## Triticum aestivum LOC100037540 – Carboxypeptidase [A0A3B5XVG1]

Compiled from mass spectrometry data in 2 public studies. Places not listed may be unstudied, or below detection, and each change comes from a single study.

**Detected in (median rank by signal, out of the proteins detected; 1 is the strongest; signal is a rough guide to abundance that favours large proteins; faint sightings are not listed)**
• wheat flour  no. 400 of 1900 (1 study)
• sourdough (microbial community with Triticum aestivum)  no. 1400 of 2500 (1 study)
• leaf  no. 2600 of 4100 (1 study)